# Fbxw27 – F-box and WD-40 domain protein 27, Mus musculus

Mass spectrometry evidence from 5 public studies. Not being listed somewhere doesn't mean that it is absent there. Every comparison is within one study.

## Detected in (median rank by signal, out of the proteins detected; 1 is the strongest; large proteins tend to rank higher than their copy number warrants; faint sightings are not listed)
* MII oocytes — no. 410 of 1800 (2 studies, 100 to 720)
* full-grown oocytes — no. 780 of 4200 (1 study)
* oocytes and preimplantation embryos — no. 940 of 2600 (1 study)
* mini-oocytes — no. 3800 of 6000 (1 study)

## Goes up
* postnatal day 5 vs day 2 — oocytes isolated from mouse ovaries — 33-fold (n=6)
* postnatal day 10 vs day 5 — oocytes isolated from mouse ovaries — 2.9-fold (n=6)
* postnatal day 15 vs day 10 — oocytes isolated from mouse ovaries — 2.7-fold (n=6)

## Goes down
* 4F mini-oocytes (day 21) vs in vivo fully grown oocytes — oocyte-like cells (mini-oocytes) induced in culture from mouse embryonic stem cells vs fully grown oocytes collected from ovaries of mice — 22-fold (n=3)
* 8F mini-oocytes (day 21) vs in vivo fully grown oocytes — oocyte-like cells (mini-oocytes) induced in culture from mouse embryonic stem cells vs fully grown oocytes collected from ovaries of mice — 21-fold (n=3)